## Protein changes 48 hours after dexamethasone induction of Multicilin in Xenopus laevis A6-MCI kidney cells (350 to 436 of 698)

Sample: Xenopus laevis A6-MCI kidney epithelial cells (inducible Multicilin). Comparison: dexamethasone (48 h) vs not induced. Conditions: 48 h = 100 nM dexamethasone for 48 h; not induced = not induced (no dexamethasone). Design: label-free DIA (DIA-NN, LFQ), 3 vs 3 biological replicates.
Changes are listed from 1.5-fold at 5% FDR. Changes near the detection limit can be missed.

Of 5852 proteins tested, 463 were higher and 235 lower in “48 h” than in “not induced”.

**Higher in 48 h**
{"Symbol": "rbl2.L", "Protein id": "A0A1L8GKN3", "Protein": "Retinoblastoma-like protein 2 isoform X1", "Factor": "2.4-fold", "Replicates agreeing": "3/3", "q": 0.0001}
{"Symbol": "arl6.S", "Protein id": "A0A8J1M4Y1", "Protein": "ADP-ribosylation factor-like protein 6", "Factor": "2.4-fold", "Replicates agreeing": "3/3", "q": "4e-05"}
{"Symbol": "prodh.L", "Protein id": "Q4V7V6", "Protein": "Proline dehydrogenase", "Factor": "2.4-fold", "Replicates agreeing": "3/3", "q": 0.0001}
{"Symbol": "hebp1", "Protein id": "Q6NU05", "Protein": "Heme-binding protein 1", "Factor": "2.4-fold", "Replicates agreeing": "3/3", "q": 0.0002}
{"Symbol": "pcnt.L", "Protein id": "A0A8J0TUS4", "Protein": "Pericentrin isoform X1", "Factor": "2.4-fold", "Replicates agreeing": "3/3", "q": "6e-05"}
{"Symbol": "cdk7", "Protein id": "P20911", "Protein": "Cyclin-dependent kinase 7", "Factor": "2.4-fold", "Replicates agreeing": "3/3", "q": "1e-05"}
{"Symbol": "coa7-b", "Protein id": "Q5FWY3", "Protein": "Cytochrome c oxidase assembly factor 7B", "Factor": "2.4-fold", "Replicates agreeing": "3/3", "q": 0.002}
{"Symbol": "rabepk", "Protein id": "Q6AXB2", "Protein": "Rab9 effector protein with kelch motifs", "Factor": "2.3-fold", "Replicates agreeing": "3/3", "q": "4e-05"}
{"Symbol": "ahsa1.S", "Protein id": "Q8AVS1", "Protein": "AHA1, activator of heat shock 90kDa protein ATPase homolog 1 S homeolog", "Factor": "2.3-fold", "Replicates agreeing": "3/3", "q": "8e-05"}
{"Symbol": "lgals3.L", "Protein id": "Q7ZSY1", "Protein": "Galectin", "Factor": "2.3-fold", "Replicates agreeing": "3/3", "q": "7e-06"}
{"Symbol": "zdhhc13.L", "Protein id": "A0A1L8GID3", "Protein": "Palmitoyltransferase", "Factor": "2.3-fold", "Replicates agreeing": "3/3", "q": "1e-05"}
{"Symbol": "golm1.S", "Protein id": "A0A8J0U9J2", "Protein": "Golgi membrane protein 1 isoform X1", "Factor": "2.3-fold", "Replicates agreeing": "3/3", "q": 0.0001}
{"Symbol": "sugt1.L", "Protein id": "A0A1L8HHK1", "Protein": "SGT1 homolog, MIS12 kinetochore complex assembly cochaperone L homeolog isoform X1", "Factor": "2.3-fold", "Replicates agreeing": "3/3", "q": "4e-05"}
{"Symbol": "eps8l2.S", "Protein id": "A0A1L8GDC6", "Protein": "Epidermal growth factor receptor kinase substrate 8-like protein 2", "Factor": "2.3-fold", "Replicates agreeing": "3/3", "q": 0.0003}
{"Symbol": "baiap2l1.S", "Protein id": "Q6P7G7", "Protein": "MGC68822 protein", "Factor": "2.3-fold", "Replicates agreeing": "3/3", "q": 0.0001}
{"Symbol": "kif3a.L", "Protein id": "Q98TI1", "Protein": "Kinesin-like protein", "Factor": "2.3-fold", "Replicates agreeing": "3/3", "q": 0.002}
{"Symbol": "wdr54.L", "Protein id": "Q0IHE3", "Protein": "WD repeat domain 54 L homeolog", "Factor": "2.2-fold", "Replicates agreeing": "3/3", "q": 0.004}
{"Symbol": "LOC108707815", "Protein id": "A0A1L8HC13", "Protein": "Cystatin-A isoform X1", "Factor": "2.2-fold", "Replicates agreeing": "3/3", "q": 0.001}
{"Symbol": "LOC108703041", "Protein id": "A0A8J0U0M8", "Protein": "GDP-fucose protein O-fucosyltransferase 2", "Factor": "2.2-fold", "Replicates agreeing": "3/3", "q": 0.0003}
{"Symbol": "mthfd2.L", "Protein id": "Q2VPP2", "Protein": "methenyltetrahydrofolate cyclohydrolase", "Factor": "2.2-fold", "Replicates agreeing": "3/3", "q": 0.003}
{"Symbol": "dcdc2.L", "Protein id": "Q7ZWX4", "Protein": "Doublecortin domain containing 2 L homeolog", "Factor": "2.2-fold", "Replicates agreeing": "3/3", "q": "4e-05"}
{"Symbol": "heatr6", "Protein id": "Q7ZY56", "Protein": "HEAT repeat-containing protein 6", "Factor": "2.2-fold", "Replicates agreeing": "3/3", "q": "5e-05"}
{"Symbol": "krt19.L", "Protein id": "A0A8J0TRW3", "Protein": "Keratin 19 L homeolog isoform X1", "Factor": "2.2-fold", "Replicates agreeing": "3/3", "q": "9e-05"}
{"Symbol": "cobll1.L", "Protein id": "A0A8J0TW57", "Protein": "Cordon-bleu protein-like 1 isoform X1", "Factor": "2.2-fold", "Replicates agreeing": "3/3", "q": 0.0001}
{"Symbol": "tubb2", "Protein id": "P13602", "Protein": "Tubulin beta-2 chain", "Factor": "2.2-fold", "Replicates agreeing": "3/3", "q": 0.0002}
{"Symbol": "aldh18a1.L", "Protein id": "A0A8J1L4D8", "Protein": "Delta-1-pyrroline-5-carboxylate synthase", "Factor": "2.2-fold", "Replicates agreeing": "3/3", "q": "4e-05"}
{"Symbol": "slc5a6.L", "Protein id": "A0A8J0VCR7", "Protein": "Sodium-dependent multivitamin transporter isoform X1", "Factor": "2.2-fold", "Replicates agreeing": "3/3", "q": 0.0003}
{"Symbol": "h2a.zl1", "Protein id": "P70094", "Protein": "Histone H2A.Z-like", "Factor": "2.2-fold", "Replicates agreeing": "3/3", "q": 0.02}
{"Symbol": "nme6.L", "Protein id": "A0A1L8GZQ0", "Protein": "Nucleoside diphosphate kinase", "Factor": "2.2-fold", "Replicates agreeing": "3/3", "q": "4e-05"}

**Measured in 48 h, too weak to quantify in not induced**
{"Gene name": "LOC108712533", "Accession": "A0A1L8GQC3", "Name": "EF-hand calcium-binding domain-containing protein 6", "Replicates detected": "3/3"}
{"Gene name": "odad3.L", "Accession": "A0A8J0U995", "Name": "Outer Dynein arm-docking complex subunit 3 isoform X1", "Replicates detected": "3/3"}
{"Gene name": "LOC108716080", "Accession": "A0A8J1KM12", "Name": "Echinoderm microtubule-associated protein-like 6 isoform X1", "Replicates detected": "3/3"}
{"Gene name": "c9orf78.L", "Accession": "Q640Y5", "Name": "Chromosome 9 open reading frame 78 L homeolog", "Replicates detected": "3/3"}
{"Gene name": "kcnrg.L", "Accession": "A0A1L8HIR7", "Name": "Potassium channel regulatory protein", "Replicates detected": "3/3"}
{"Gene name": "LOC108715346", "Accession": "A0A1L8I032", "Name": "Coiled-coil domain-containing protein 157-like isoform X1", "Replicates detected": "3/3"}
{"Gene name": "ribc1.S", "Accession": "Q5PQ36", "Name": "LOC495993 protein", "Replicates detected": "3/3"}
{"Gene name": "pih1d2.L", "Accession": "A0A1L8FLS6", "Name": "PIH1 domain-containing protein 2", "Replicates detected": "3/3"}
{"Gene name": "pmfbp1.L", "Accession": "A0A1L8GL06", "Name": "Polyamine-modulated factor 1-binding protein 1 isoform X1", "Replicates detected": "3/3"}
{"Gene name": "ttc23l.L", "Accession": "A0A8J0VMR3", "Name": "Tetratricopeptide repeat protein 23-like isoform X1", "Replicates detected": "3/3"}
{"Gene name": "LOC108717174", "Accession": "A0A8J1L324", "Name": "Trichohyalin isoform X1", "Replicates detected": "3/3"}
{"Gene name": "cfap206.L", "Accession": "A0A8J0VC76", "Name": "Cilia- and flagella-associated protein 206", "Replicates detected": "3/3"}
{"Gene name": "armc3.L", "Accession": "A0A1L8FVH4", "Name": "Armadillo repeat-containing protein 3", "Replicates detected": "3/3"}
{"Gene name": "cfap73.S", "Accession": "A0A1L8HPW5", "Name": "Coiled-coil domain-containing protein 42 like-2 isoform X1", "Replicates detected": "3/3"}
{"Gene name": "lrrc45.L", "Accession": "A0A1L8ETB8", "Name": "Leucine-rich repeat-containing protein 45 isoform X1", "Replicates detected": "3/3"}
{"Gene name": "katnip.L", "Accession": "A0A1L8EXD4", "Name": "Protein KATNIP homolog isoform X1", "Replicates detected": "3/3"}
{"Gene name": "spata6l.L", "Accession": "A0A1L8HY23", "Name": "Uncharacterized protein LOC734815 isoform X1", "Replicates detected": "3/3"}
{"Gene name": "LOC108708385", "Accession": "A0A8J1M9K2", "Name": "Cilia- and flagella-associated protein 47 isoform X1", "Replicates detected": "3/3"}
{"Gene name": "rsph10b.S", "Accession": "A0A8J1M061", "Name": "Radial spoke head 10 homolog B", "Replicates detected": "3/3"}
{"Gene name": "LOC108706690", "Accession": "A0A1L8HLZ0", "Name": "WD repeat-containing protein 64", "Replicates detected": "3/3"}
{"Gene name": "cyp2j2.L", "Accession": "Q08AY1", "Name": "Cytochrome P450 family 2 subfamily J member 2 L homeolog", "Replicates detected": "3/3"}
{"Gene name": "xrra1.L", "Accession": "A0A1L8HK25", "Name": "X-ray radiation resistance-associated protein 1 isoform X1", "Replicates detected": "3/3"}
{"Gene name": "ribc1.L", "Accession": "A0A8J1LFA3", "Name": "RIB43A domain with coiled-coils 1 L homeolog isoform X1", "Replicates detected": "3/3"}
{"Gene name": "ccp110.L", "Accession": "A0A1L8EXP3", "Name": "Centriolar coiled-coil protein of 110 kDa", "Replicates detected": "3/3"}
{"Gene name": "LOC108711002", "Accession": "A0A8J1MKB1", "Name": "Coiled-coil domain-containing protein 87-like isoform X1", "Replicates detected": "3/3"}
{"Gene name": "ccdc181.L", "Accession": "A0A1L8HF80", "Name": "Coiled-coil domain-containing protein 181", "Replicates detected": "3/3"}
{"Gene name": "LOC108701297", "Accession": "A0A1L8EVN1", "Name": "Cilia- and flagella-associated protein 65 isoform X1", "Replicates detected": "3/3"}
{"Gene name": "iqcd.L", "Accession": "A0A1L8HZS9", "Name": "Dynein regulatory complex protein 10", "Replicates detected": "3/3"}
{"Gene name": "ttc21b", "Accession": "Q6INC1", "Name": "Tetratricopeptide repeat protein 21B", "Replicates detected": "3/3"}

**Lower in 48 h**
{"Gene": "f3.S", "Accession": "A0A8J0V031", "Protein": "Tissue factor", "Factor": "1.8-fold", "Replicates agreeing": "3/3", "q": 0.005}
{"Gene": "palm2akap2.L", "Accession": "A0A8J1MJC8", "Protein": "Palm2-akap2 protein L homeolog isoform X1", "Factor": "1.8-fold", "Replicates agreeing": "3/3", "q": 0.03}
{"Gene": "mxra7.S", "Accession": "Q640X2", "Protein": "MGC84377 protein", "Factor": "1.8-fold", "Replicates agreeing": "2/2", "q": 0.02}
{"Gene": "mcm2.S", "Accession": "A0A1L8GHP1", "Protein": "DNA replication licensing factor MCM2", "Factor": "1.8-fold", "Replicates agreeing": "3/3", "q": 0.02}
{"Gene": "frmd8", "Accession": "Q7ZWP1", "Protein": "FERM domain-containing protein 8", "Factor": "1.8-fold", "Replicates agreeing": "3/3", "q": 0.01}
{"Gene": "mcm7-b", "Accession": "Q7ZXB1", "Protein": "DNA replication licensing factor mcm7-B", "Factor": "1.8-fold", "Replicates agreeing": "3/3", "q": 0.001}
{"Gene": "LOC108710822", "Accession": "A0A1L8GWS7", "Protein": "Synaptopodin isoform X1", "Factor": "1.8-fold", "Replicates agreeing": "3/3", "q": 0.008}
{"Gene": "sptlc3.L", "Accession": "A0A1L8G772", "Protein": "Serine palmitoyltransferase 3", "Factor": "1.7-fold", "Replicates agreeing": "3/3", "q": 0.001}
{"Gene": "stom.S", "Accession": "Q7SYQ5", "Protein": "Stom-prov protein", "Factor": "1.7-fold", "Replicates agreeing": "3/3", "q": 0.0009}
{"Gene": "LOC121397099", "Accession": "A0A8J1LI15", "Protein": "Ras-related protein Rab-7a-like", "Factor": "1.7-fold", "Replicates agreeing": "3/3", "q": 0.0008}
{"Gene": "zmcm3", "Accession": "Q7ZXZ0", "Protein": "Zygotic DNA replication licensing factor mcm3", "Factor": "1.7-fold", "Replicates agreeing": "3/3", "q": 0.0005}
{"Gene": "LOC108695484", "Accession": "A0A8J1KZB0", "Protein": "Plectin-like isoform X1", "Factor": "1.7-fold", "Replicates agreeing": "3/3", "q": 0.0004}
{"Gene": "f11r.L", "Accession": "Q2VPP6", "Protein": "Junctional adhesion molecule A", "Factor": "1.7-fold", "Replicates agreeing": "3/3", "q": 0.0005}
{"Gene": "piezo1.S", "Accession": "A0A8J0V649", "Protein": "Piezo-type mechanosensitive ion channel component 1 isoform X1", "Factor": "1.7-fold", "Replicates agreeing": "3/3", "q": 0.006}
{"Gene": "tfe3.S", "Accession": "Q5XHC0", "Protein": "LOC495043 protein", "Factor": "1.7-fold", "Replicates agreeing": "3/3", "q": 0.004}
{"Gene": "osbpl8.S", "Accession": "A0A8J0URE1", "Protein": "Oxysterol-binding protein", "Factor": "1.7-fold", "Replicates agreeing": "3/3", "q": 0.0006}
{"Gene": "myo9b.S", "Accession": "A0A8J1M2M8", "Protein": "Unconventional myosin-IXb isoform X1", "Factor": "1.7-fold", "Replicates agreeing": "2/2", "q": 0.007}
{"Gene": "alcam.L", "Accession": "A0A8J0UC54", "Protein": "Activated leukocyte cell adhesion molecule L homeolog isoform X1", "Factor": "1.7-fold", "Replicates agreeing": "3/3", "q": 0.0006}
{"Gene": "tcirg1.L", "Accession": "A0A1L8FKQ1", "Protein": "V-type proton ATPase subunit a", "Factor": "1.7-fold", "Replicates agreeing": "3/3", "q": 0.002}
{"Gene": "lama5.L", "Accession": "A0A8J0TVH4", "Protein": "Laminin subunit alpha-5 isoform X1", "Factor": "1.7-fold", "Replicates agreeing": "3/3", "q": 0.0007}
{"Gene": "rnf13.S", "Accession": "A0A1L8G494", "Protein": "E3 ubiquitin-protein ligase RNF13", "Factor": "1.7-fold", "Replicates agreeing": "3/3", "q": 0.01}
{"Gene": "sun1.L", "Accession": "A0A1L8EXW2", "Protein": "SUN domain-containing protein 1 isoform X1", "Factor": "1.7-fold", "Replicates agreeing": "3/3", "q": 0.009}
{"Gene": "LOC121402185", "Accession": "A0A8J1MRR5", "Protein": "Interleukin-17 receptor E-like", "Factor": "1.7-fold", "Replicates agreeing": "3/3", "q": 0.003}
{"Gene": "wwp2.L", "Accession": "A0A8J0V0B7", "Protein": "E3 ubiquitin-protein ligase", "Factor": "1.7-fold", "Replicates agreeing": "3/3", "q": 0.002}
{"Gene": "LOC108719676", "Accession": "A0A8J1L370", "Protein": "Adseverin", "Factor": "1.7-fold", "Replicates agreeing": "3/3", "q": 0.03}
{"Gene": "glipr2.L", "Accession": "A0A8J0T8Z1", "Protein": "GLI pathogenesis-related 2 L homeolog isoform X1", "Factor": "1.7-fold", "Replicates agreeing": "3/3", "q": 0.01}
{"Gene": "acss2.2.L", "Accession": "A0A1L8FYI4", "Protein": "Acetyl-coenzyme A synthetase", "Factor": "1.7-fold", "Replicates agreeing": "3/3", "q": 0.04}
{"Gene": "grn.L", "Accession": "A0A1L8ES81", "Protein": "Granulin L homeolog isoform X1", "Factor": "1.7-fold", "Replicates agreeing": "3/3", "q": 0.0006}
{"Gene": "cxadr.L", "Accession": "A0A1L8HCY3", "Protein": "Coxsackievirus and adenovirus receptor homolog isoform X1", "Factor": "1.7-fold", "Replicates agreeing": "3/3", "q": 0.0008}